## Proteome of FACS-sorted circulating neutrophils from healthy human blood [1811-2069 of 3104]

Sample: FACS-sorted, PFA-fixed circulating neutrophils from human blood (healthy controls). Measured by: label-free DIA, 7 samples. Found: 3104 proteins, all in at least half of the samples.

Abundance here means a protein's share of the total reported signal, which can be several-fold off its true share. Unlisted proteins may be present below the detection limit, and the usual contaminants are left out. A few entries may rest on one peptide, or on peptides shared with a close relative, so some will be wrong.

PARVB (Beta-parvin): 14 ppm; EIF3B (Eukaryotic translation initiation factor 3 subunit B): 14 ppm; AOAH (Acyloxyacyl hydrolase): 14 ppm; H2AC4 (Histone H2A type 1-B/E): 14 ppm; NDUFS8 (NADH dehydrogenase [ubiquinone] iron-sulfur protein 8, mitochondrial): 14 ppm; PPP1R18 (Phostensin): 14 ppm; C1S (Complement C1s subcomponent): 14 ppm; SPG21 (Maspardin): 14 ppm; MOB3B (MOB kinase activator 3B): 14 ppm; TTPAL (Alpha-tocopherol transfer protein-like): 14 ppm; NECAP2 (Adaptin ear-binding coat-associated protein 2): 14 ppm; EPS15 (Epidermal growth factor receptor substrate 15): 14 ppm; ADARB1 (Double-stranded RNA-specific editase 1): 14 ppm; SSRP1 (FACT complex subunit SSRP1): 14 ppm; EIF4E (Eukaryotic translation initiation factor 4E): 14 ppm; TMCC3 (Transmembrane and coiled-coil domain protein 3): 14 ppm; METAP1 (Methionine aminopeptidase 1): 14 ppm; LRRK2 (Leucine-rich repeat serine/threonine-protein kinase 2): 14 ppm; P2RX1 (P2X purinoceptor 1): 14 ppm; POR (NADPH--cytochrome P450 reductase): 14 ppm; PSIP1 (PC4 and SFRS1-interacting protein): 14 ppm; PIGT (GPI-anchor transamidase component PIGT): 14 ppm; PGLYRP2 (N-acetylmuramoyl-L-alanine amidase): 14 ppm; AKR7A2 (Aflatoxin B1 aldehyde reductase member 2): 14 ppm; ITPR2 (Inositol 1,4,5-trisphosphate-gated calcium channel ITPR2): 14 ppm; APP (Amyloid-beta A4 protein): 14 ppm; F13B (Coagulation factor XIII B chain): 14 ppm; RO60 (RNA-binding protein RO60): 14 ppm.
CANT1 (Soluble calcium-activated nucleotidase 1): 14 ppm; IST1 (IST1 homolog): 14 ppm; IGF2 (Insulin-like growth factor 2): 14 ppm; DNAJA1 (DnaJ homolog subfamily A member 1): 14 ppm; LILRA5 (Leukocyte immunoglobulin-like receptor subfamily A member 5): 14 ppm; APPL1 (DCC-interacting protein 13-alpha): 14 ppm; LBP (Lipopolysaccharide-binding protein): 14 ppm; RPL38 (Large ribosomal subunit protein eL38): 13 ppm; TCERG1 (Transcription elongation regulator 1): 13 ppm; ARRDC1 (Arrestin domain-containing protein 1): 13 ppm; DIAPH2 (Protein diaphanous homolog 2): 13 ppm; CAMK2B (Calcium/calmodulin-dependent protein kinase type II subunit beta): 13 ppm; SIPA1 (Signal-induced proliferation-associated protein 1): 13 ppm; TOMM22 (Mitochondrial import receptor subunit TOM22 homolog): 13 ppm; TRA2A (Transformer-2 protein homolog alpha): 13 ppm; ERBIN (Erbin): 13 ppm; PAK2 (Serine/threonine-protein kinase PAK 2): 13 ppm; ADA2 (Adenosine deaminase 2): 13 ppm; TNFAIP2 (Tumor necrosis factor alpha-induced protein 2): 13 ppm; NMNAT1 (Nicotinamide/nicotinic acid mononucleotide adenylyltransferase 1): 13 ppm; PBRM1 (Protein polybromo-1): 13 ppm; NDUFA2 (NADH dehydrogenase [ubiquinone] 1 alpha subcomplex subunit 2): 13 ppm; MEMO1 (Protein MEMO1): 13 ppm; F12 (Coagulation factor XII): 13 ppm; YWHAQ (14-3-3 protein theta): 13 ppm; ERGIC1 (Endoplasmic reticulum-Golgi intermediate compartment protein 1): 13 ppm; AGK (Acylglycerol kinase, mitochondrial): 13 ppm; RARS1 (Arginine--tRNA ligase, cytoplasmic): 13 ppm.
ACOT9 (Acyl-coenzyme A thioesterase 9, mitochondrial): 13 ppm; DENND3 (DENN domain-containing protein 3): 13 ppm; USP15 (Ubiquitin carboxyl-terminal hydrolase 15): 13 ppm; LAMTOR2 (Ragulator complex protein LAMTOR2): 13 ppm; EIF3C (Eukaryotic translation initiation factor 3 subunit C): 13 ppm; GOSR1 (Golgi SNAP receptor complex member 1): 13 ppm; GPX3 (Glutathione peroxidase 3): 13 ppm; VPS37B (Vacuolar protein sorting-associated protein 37B): 13 ppm; ARSB (Arylsulfatase B): 13 ppm; PSMC5 (26S proteasome regulatory subunit 8): 13 ppm; TM7SF3 (Transmembrane 7 superfamily member 3): 13 ppm; CBFB (Core-binding factor subunit beta): 13 ppm; TWF1 (Twinfilin-1): 13 ppm; NAPG (Gamma-soluble NSF attachment protein): 13 ppm; SP110 (Sp110 nuclear body protein): 13 ppm; MAP1S (Microtubule-associated protein 1S): 13 ppm; CTSH (Pro-cathepsin H): 13 ppm; ARHGAP17 (Rho GTPase-activating protein 17): 13 ppm; TMBIM6 (Bax inhibitor 1): 13 ppm; OSTC (Oligosaccharyltransferase complex subunit OSTC): 13 ppm; PPME1 (Protein phosphatase methylesterase 1): 13 ppm; PRPSAP2 (Phosphoribosyl pyrophosphate synthase-associated protein 2): 13 ppm; TYROBP (TYRO protein tyrosine kinase-binding protein): 13 ppm; STK4 (Serine/threonine-protein kinase 4): 13 ppm; RSPH6A (Radial spoke head protein 6 homolog A): 13 ppm; IGLV3-25 (Immunoglobulin lambda variable 3-25): 13 ppm; QDPR (Dihydropteridine reductase): 13 ppm; NDUFB1 (NADH dehydrogenase [ubiquinone] 1 beta subcomplex subunit 1): 13 ppm.
NLRC4 (NLR family CARD domain-containing protein 4): 13 ppm; RHOF (Rho-related GTP-binding protein RhoF): 13 ppm; WASF2 (Actin-binding protein WASF2): 13 ppm; PI4KA (Phosphatidylinositol 4-kinase alpha): 13 ppm; VPS35L (VPS35 endosomal protein-sorting factor-like): 13 ppm; CDC37 (Hsp90 co-chaperone Cdc37): 13 ppm; YY1 (Transcriptional repressor protein YY1): 13 ppm; FAAH (Fatty-acid amide hydrolase 1): 13 ppm; CD33 (Myeloid cell surface antigen CD33): 13 ppm; ACSS1 (Acetyl-coenzyme A synthetase 2-like, mitochondrial): 13 ppm; NUP35 (Nucleoporin NUP35): 13 ppm; NUDT19 (Acyl-coenzyme A diphosphatase NUDT19): 13 ppm; NEDD9 (Enhancer of filamentation 1): 13 ppm; CHID1 (Chitinase domain-containing protein 1): 13 ppm; EEA1 (Early endosome antigen 1): 13 ppm; TXNRD2 (Thioredoxin reductase 2, mitochondrial): 13 ppm; MICU2 (Calcium uptake protein 2, mitochondrial): 13 ppm; PSMA4 (Proteasome subunit alpha type-4): 13 ppm; RPS27 (Small ribosomal subunit protein eS27): 13 ppm; RECQL (ATP-dependent DNA helicase Q1): 13 ppm; CTNNBL1 (Beta-catenin-like protein 1): 13 ppm; LYPLA2 (Acyl-protein thioesterase 2): 13 ppm; PLGRKT (Plasminogen receptor (KT)): 13 ppm; IMPDH1 (Inosine-5'-monophosphate dehydrogenase 1): 13 ppm; TMBIM1 (Protein lifeguard 3): 13 ppm; RTN1 (Reticulon-1): 13 ppm; GCLC (Glutamate--cysteine ligase catalytic subunit): 13 ppm; MICAL1 ([F-actin]-monooxygenase MICAL1): 13 ppm.
PDZD8 (PDZ domain-containing protein 8): 13 ppm; MGST3 (Glutathione S-transferase 3, mitochondrial): 13 ppm; PDE12 (2',5'-phosphodiesterase 12): 13 ppm; MARCKS (Myristoylated alanine-rich C-kinase substrate): 12 ppm; RAVER1 (Ribonucleoprotein PTB-binding 1): 12 ppm; PSMD6 (26S proteasome non-ATPase regulatory subunit 6): 12 ppm; SMARCE1 (SWI/SNF-related matrix-associated actin-dependent regulator of chromatin subfamily E member 1): 12 ppm; CDKN2AIP (CDKN2A-interacting protein): 12 ppm; NDUFA8 (NADH dehydrogenase [ubiquinone] 1 alpha subcomplex subunit 8): 12 ppm; PPP2R5A (Serine/threonine-protein phosphatase 2A 56 kDa regulatory subunit alpha isoform): 12 ppm; SEPTIN2 (Septin-2): 12 ppm; SMARCB1 (SWI/SNF-related matrix-associated actin-dependent regulator of chromatin subfamily B member 1): 12 ppm; DOCK5 (Dedicator of cytokinesis protein 5): 12 ppm; TRPM2 (Transient receptor potential cation channel subfamily M member 2): 12 ppm; EIF2AK2 (Interferon-induced, double-stranded RNA-activated protein kinase): 12 ppm; XPOT (Exportin-T): 12 ppm; LILRA1 (Leukocyte immunoglobulin-like receptor subfamily A member 1): 12 ppm; CBR1 (Carbonyl reductase [NADPH] 1): 12 ppm; ATM (Serine-protein kinase ATM): 12 ppm; RIT1 (GTP-binding protein Rit1): 12 ppm; ITGA9 (Integrin alpha-9): 12 ppm; MGAT1 (Alpha-1,3-mannosyl-glycoprotein 2-beta-N-acetylglucosaminyltransferase): 12 ppm; PPIL3 (Peptidyl-prolyl cis-trans isomerase-like 3): 12 ppm; CGGBP1 (CGG triplet repeat-binding protein 1): 12 ppm; NDUFS5 (NADH dehydrogenase [ubiquinone] iron-sulfur protein 5): 12 ppm; NAGA (Alpha-N-acetylgalactosaminidase): 12 ppm; CUL3 (Cullin-3): 12 ppm; ACAD8 (Isobutyryl-CoA dehydrogenase, mitochondrial): 12 ppm.
AP3S1 (AP-3 complex subunit sigma-1): 12 ppm; ARL1 (ADP-ribosylation factor-like protein 1): 12 ppm; ARFIP1 (Arfaptin-1): 12 ppm; NDUFA6 (NADH dehydrogenase [ubiquinone] 1 alpha subcomplex subunit 6): 12 ppm; EP300 (Histone acetyltransferase p300): 12 ppm; ACOT8 (Acyl-coenzyme A thioesterase 8): 12 ppm; ATG7 (Ubiquitin-like modifier-activating enzyme ATG7): 12 ppm; TMEM167A (Protein kish-A): 12 ppm; PRMT1 (Protein arginine N-methyltransferase 1): 12 ppm; FAM107B (Protein FAM107B): 12 ppm; ACP2 (Lysosomal acid phosphatase): 12 ppm; NUP58 (Nucleoporin p58/p45): 12 ppm; SF3B4 (Splicing factor 3B subunit 4): 12 ppm; EXOC2 (Exocyst complex component 2): 12 ppm; GHITM (Growth hormone-inducible transmembrane protein): 12 ppm; TMOD3 (Tropomodulin-3): 12 ppm; IVD (Isovaleryl-CoA dehydrogenase, mitochondrial): 12 ppm; TMEM256 (Transmembrane protein 256): 12 ppm; RDX (Radixin): 12 ppm; NUP153 (Nuclear pore complex protein Nup153): 12 ppm; TSNAX (Translin-associated protein X): 12 ppm; PXK (PX domain-containing protein kinase-like protein): 12 ppm; BORCS5 (BLOC-1-related complex subunit 5): 12 ppm; FIS1 (Mitochondrial fission 1 protein): 12 ppm; HIBADH (3-hydroxyisobutyrate dehydrogenase, mitochondrial): 12 ppm; TUBB3 (Tubulin beta-3 chain): 12 ppm; CD300LF (CMRF35-like molecule 1): 12 ppm; PARP16 (Protein mono-ADP-ribosyltransferase PARP16): 12 ppm.
SELENOF (Selenoprotein F): 12 ppm; ATP13A1 (Endoplasmic reticulum transmembrane helix translocase): 12 ppm; ALDH16A1 (Aldehyde dehydrogenase family 16 member A1): 12 ppm; MESD (LRP chaperone MESD): 12 ppm; ADH5 (Alcohol dehydrogenase class-3): 12 ppm; KRTCAP2 (Dolichyl-diphosphooligosaccharide--protein glycosyltransferase subunit KCP2): 12 ppm; PAICS (Bifunctional phosphoribosylaminoimidazole carboxylase/phosphoribosylaminoimidazole succinocarboxamide synthetase): 12 ppm; ETFDH (Electron transfer flavoprotein-ubiquinone oxidoreductase, mitochondrial): 12 ppm; DGKZ (Diacylglycerol kinase zeta): 12 ppm; VPS41 (Vacuolar protein sorting-associated protein 41 homolog): 12 ppm; MROH1 (Maestro heat-like repeat-containing protein family member 1): 12 ppm; STRIP1 (Striatin-interacting protein 1): 12 ppm; PDLIM1 (PDZ and LIM domain protein 1): 12 ppm; AHNAK (Neuroblast differentiation-associated protein AHNAK): 12 ppm; MFN2 (Mitofusin-2): 12 ppm; C16orf54 (Transmembrane protein C16orf54): 12 ppm; RPL36A (Large ribosomal subunit protein eL42): 12 ppm; NUP160 (Nuclear pore complex protein Nup160): 12 ppm; NPLOC4 (Nuclear protein localization protein 4 homolog): 12 ppm; LMF2 (Lipase maturation factor 2): 12 ppm; GNPAT (Dihydroxyacetone phosphate acyltransferase): 12 ppm; GP1BA (Platelet glycoprotein Ib alpha chain): 12 ppm; EDC4 (Enhancer of mRNA-decapping protein 4): 12 ppm; LONP1 (Lon protease homolog, mitochondrial): 11 ppm; VPS33B (Vacuolar protein sorting-associated protein 33B): 11 ppm; NDUFB9 (NADH dehydrogenase [ubiquinone] 1 beta subcomplex subunit 9): 11 ppm; CLEC4A (C-type lectin domain family 4 member A): 11 ppm; MSRA (Mitochondrial peptide methionine sulfoxide reductase): 11 ppm.
TMEM14C (Transmembrane protein 14C): 11 ppm; RDH11 (Retinol dehydrogenase 11): 11 ppm; DRG1 (Developmentally-regulated GTP-binding protein 1): 11 ppm; LAPTM5 (Lysosomal-associated transmembrane protein 5): 11 ppm; TBK1 (Serine/threonine-protein kinase TBK1): 11 ppm; SYNGR1 (Synaptogyrin-1): 11 ppm; SAFB (Scaffold attachment factor B1): 11 ppm; MBD2 (Methyl-CpG-binding domain protein 2): 11 ppm; ITCH (E3 ubiquitin-protein ligase Itchy homolog): 11 ppm; ANXA2P2 (Putative annexin A2-like protein): 11 ppm; CPSF2 (Cleavage and polyadenylation specificity factor subunit 2): 11 ppm; VPS26C (Vacuolar protein sorting-associated protein 26C): 11 ppm; PRPF6 (Pre-mRNA-processing factor 6): 11 ppm; SPCS1 (Signal peptidase complex subunit 1): 11 ppm; DARS1 (Aspartate--tRNA ligase, cytoplasmic): 11 ppm; NUP88 (Nuclear pore complex protein Nup88): 11 ppm; DDX42 (ATP-dependent RNA helicase DDX42): 11 ppm; FAM120A (Constitutive coactivator of PPAR-gamma-like protein 1): 11 ppm; WBP11 (WW domain-binding protein 11): 11 ppm; GHDC (GH3 domain-containing protein): 11 ppm; MTOR (Serine/threonine-protein kinase mTOR): 11 ppm; LSM7 (U6 snRNA-associated Sm-like protein LSm7): 11 ppm; TGFBR1 (TGF-beta receptor type-1): 11 ppm; ZC3HAV1 (Zinc finger CCCH-type antiviral protein 1): 11 ppm; SEL1L (Protein sel-1 homolog 1): 11 ppm; SART1 (U4/U6.U5 tri-snRNP-associated protein 1): 11 ppm; LGALS3BP (Galectin-3-binding protein): 11 ppm; H1-3 (Histone H1.3): 11 ppm.
AKAP13 (A-kinase anchor protein 13): 11 ppm; SEC62 (Translocation protein SEC62): 11 ppm; ABCB7 (Iron-sulfur clusters transporter ABCB7, mitochondrial): 11 ppm; NDUFA10 (NADH dehydrogenase [ubiquinone] 1 alpha subcomplex subunit 10, mitochondrial): 11 ppm; PEF1 (Peflin): 11 ppm; ANKRD44 (Serine/threonine-protein phosphatase 6 regulatory ankyrin repeat subunit B): 11 ppm; GPR84 (G-protein coupled receptor 84): 11 ppm; RPS11 (Small ribosomal subunit protein uS17): 11 ppm; AKR1A1 (Aldo-keto reductase family 1 member A1): 11 ppm; ECPAS (Proteasome adapter and scaffold protein ECM29): 11 ppm; BZW1 (eIF5-mimic protein 2): 11 ppm; TM9SF4 (Transmembrane 9 superfamily member 4): 11 ppm; NUP62 (Nuclear pore glycoprotein p62): 11 ppm; TMC8 (Transmembrane channel-like protein 8): 11 ppm; PSMB2 (Proteasome subunit beta type-2): 11 ppm; ITGB1 (Integrin beta-1): 11 ppm; DSP (Desmoplakin): 11 ppm; RPL24 (Large ribosomal subunit protein eL24): 11 ppm; VRK3 (Serine/threonine-protein kinase VRK3): 11 ppm; DCUN1D1 (DCN1-like protein 1): 11 ppm; UBE2D3 (Ubiquitin-conjugating enzyme E2 D3): 11 ppm; TNPO3 (Transportin-3): 11 ppm; GALC (Galactocerebrosidase): 11 ppm; IARS1 (Isoleucine--tRNA ligase, cytoplasmic): 11 ppm; RRAGC (Ras-related GTP-binding protein C): 11 ppm; TTLL12 (Tubulin--tyrosine ligase-like protein 12): 11 ppm; LEMD2 (LEM domain-containing protein 2): 11 ppm; PSMD12 (26S proteasome non-ATPase regulatory subunit 12): 11 ppm.
PHPT1 (14 kDa phosphohistidine phosphatase): 11 ppm; CARM1 (Histone-arginine methyltransferase CARM1): 11 ppm; TNFSF14 (Tumor necrosis factor ligand superfamily member 14): 11 ppm; PPM1B (Protein phosphatase 1B): 11 ppm; ASAP1 (Arf-GAP with SH3 domain, ANK repeat and PH domain-containing protein 1): 11 ppm; NHSL2 (NHS-like protein 2): 11 ppm; NDUFB11 (NADH dehydrogenase [ubiquinone] 1 beta subcomplex subunit 11, mitochondrial): 11 ppm.